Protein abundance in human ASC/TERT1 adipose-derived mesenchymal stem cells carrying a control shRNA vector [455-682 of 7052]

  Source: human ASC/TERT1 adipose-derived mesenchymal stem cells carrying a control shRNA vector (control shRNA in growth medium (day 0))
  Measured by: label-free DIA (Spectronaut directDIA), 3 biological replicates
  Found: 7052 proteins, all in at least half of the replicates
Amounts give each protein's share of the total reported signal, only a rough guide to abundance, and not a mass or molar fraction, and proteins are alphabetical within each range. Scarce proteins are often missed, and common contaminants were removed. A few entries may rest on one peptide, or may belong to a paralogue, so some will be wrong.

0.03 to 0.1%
ALDH7A1 [P49419]; APRT [P07741]; ARPC1B [O15143]; ARPC2 [O15144]; ATP5PD [O75947]; B2M [P61769]; BSG [P35613]; CCT5 [P48643]; CD44 [P16070]; CHMP4B [Q9H444]; CSRP1 [P21291]; CYB5R3 [P00387]; CYCS [P99999]; DDB1 [Q16531]; DLST [P36957]; EEA1 [Q15075]; EIF2S1 [P05198]; EIF4G1 [Q04637]; ELOC [Q15369]; ENPP1 [P22413]; ERGIC1 [Q969X5]; ETFB [P38117]; FBL [P22087]; GLOD4 [Q9HC38]; GNAI2 [P04899].
HNRNPH3 [P31942]; IGF2BP2 [Q9Y6M1]; IMPDH1 [P20839]; IPO5 [O00410]; IQGAP3 [Q86VI3]; KIF5B [P33176]; LMNB2 [Q03252]; LRP1 [Q07954]; LRRC59 [Q96AG4]; LTA4H [P09960]; MAP1B [P46821]; MCM7 [P33993]; MESD [Q14696]; MX1 [P20591]; NUCB1 [Q02818]; NUDC [Q9Y266]; OLA1 [Q9NTK5]; PCMT1 [P22061]; PFDN1 [O60925]; PFKL [P17858]; PGM3 [O95394]; PRKDC [P78527]; PSMA1 [P25786]; PSMA2 [P25787]; PSMC2 [P35998].
PSMD4 [P55036]; PTMA [P06454]; RAB5B [P61020]; RAB7A [P51149]; RARS1 [P54136]; RNPEP [Q9H4A4]; RPL36A [P83881]; RPL39/RPL39P5 [P62891]; RPS7 [P62081]; SPTAN1 [Q13813]; SSB [P05455]; SSBP1 [Q04837]; SWAP70 [Q9UH65]; TAF15 [Q92804]; TFRC [P02786]; THY1 [P04216]; TPT1 [P13693]; TUBB2A [Q13885]; U2AF2 [P26368]; UBE2M [P61081]; UTRN [P46939]; YBX1 [P67809].

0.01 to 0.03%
ACO2 [Q99798]; ACTA2 [P62736]; ACTR1A [P61163]; AHSA1 [O95433]; AKR1A1 [P14550]; AKR1B1 [P15121]; ALDH1L2 [Q3SY69]; ANXA7 [P20073]; AP2A2 [O94973]; AP2B1 [P63010]; APEH [P13798]; APEX1 [P27695]; ARF1 [P84077]; ARHGAP1 [Q07960]; ARL3 [P36405]; ARPC5L [Q9BPX5]; ASPH [Q12797]; BASP1 [P80723]; CAMK2D [Q13557]; CAND1 [Q86VP6].
CAVIN3 [Q969G5]; CCAR2 [Q8N163]; CD151 [P48509]; CDC42 [P60953]; CDV3 [Q9UKY7]; CLTA [P09496]; CNBP [P62633]; CNRIP1 [Q96F85]; COPB1 [P53618]; COPS4 [Q9BT78]; COPZ1 [P61923]; COX7C [P15954]; CTSZ [Q9UBR2]; CWF19L1 [Q69YN2]; DBNL [Q9UJU6]; DDT [P30046]; DDX19B [Q9UMR2]; DDX3X [O00571]; DHX9 [Q08211]; DSTN [P60981].
DYNLRB1 [Q9NP97]; ECH1 [Q13011]; EFTUD2 [Q15029]; EIF2S3 [P41091]; EIF3A [Q14152]; EIF3D [O15371]; EIF3E [P60228]; EIF3G [O75821]; EIF3I [Q13347]; EIF4E [P06730]; EIF4EBP1 [Q13541]; EIF6 [P56537]; ELAVL1 [Q15717]; EPRS1 [P07814]; ERP29 [P30040]; ERP44 [Q9BS26]; ETHE1 [O95571]; EZR [P15311]; FARSB [Q9NSD9]; FAU [P62861].
FDPS [P14324]; GALNT2 [Q10471]; GLRX3 [O76003]; GNS [P15586]; HADH [Q16836]; HARS1 [P12081]; HK1 [P19367]; HLA-B [P01889]; HMGA2 [P52926]; HNRNPUL1 [Q9BUJ2]; HNRNPUL2 [Q1KMD3]; HSD17B4 [P51659]; HSPA2 [P54652]; IDH2 [P48735]; IKBIP [Q70UQ0]; ILF2 [Q12905]; IMPA1 [P29218]; IPO7 [O95373]; ITGA5 [P08648]; LANCL1 [O43813].
LARS1 [Q9P2J5]; LIMA1 [Q9UHB6]; LIMS1 [P48059]; LMCD1 [Q9NZU5]; LONP1 [P36776]; LYPLA1 [O75608]; MAK16 [Q9BXY0]; MAPRE1 [Q15691]; MATR3 [P43243]; MBNL1 [Q9NR56]; MT1F [P04733]; MYO1B [O43795]; NAMPT [P43490]; NANS [Q9NR45]; NAP1L1 [P55209]; NAP1L4 [Q99733]; NDRG1 [Q92597]; NPEPPS [P55786]; NSF [P46459]; NSFL1C [Q9UNZ2].
NSUN7 [Q8NE18]; PDAP1 [Q13442]; PDHA1 [P08559]; PDHB [P11177]; PDIA5 [Q14554]; PDLIM4 [P50479]; PGRMC1 [O00264]; PLS1 [Q14651]; PPP2CB [P62714]; PPP2R2A [P63151]; PRKAR1A [P10644]; PRMT1 [Q99873]; PSMC5 [P62195]; PSMC6 [P62333]; PSMD14 [O00487]; PSMD2 [Q13200]; PSMD7 [P51665]; PSPC1 [Q8WXF1]; PTK7 [Q13308]; RAB1A [P62820].
RAB2B [Q8WUD1]; RAD23A [P54725]; RPL23A [P62750]; RPL27 [P61353]; RPL29 [P47914]; RPS14 [P62263]; S100A16 [Q96FQ6]; SARNP [P82979]; SDCBP [O00560]; SEC22B [O75396]; SEPTIN7 [Q16181]; SERBP1 [Q8NC51]; SH3BGRL [O75368]; SKP1 [P63208]; SLC25A24 [Q6NUK1]; SLC25A4 [P12235]; SLC25A6 [P12236]; SNX3 [O60493]; SP100 [P23497]; SRI [P30626].
SRRM2 [Q9UQ35]; SRSF2 [Q01130]; TEF [Q10587]; THBS1 [P07996]; TMED9 [Q9BVK6]; TNPO1 [Q92973]; TPM1 [P09493]; TRIM28 [Q13263]; TXNDC12 [O95881]; UFM1 [P61960]; UGGT1 [Q9NYU2]; UPF2 [Q9HAU5]; UQCRC1 [P31930]; VAT1 [Q99536]; VPS26A [O75436]; WARS1 [P23381].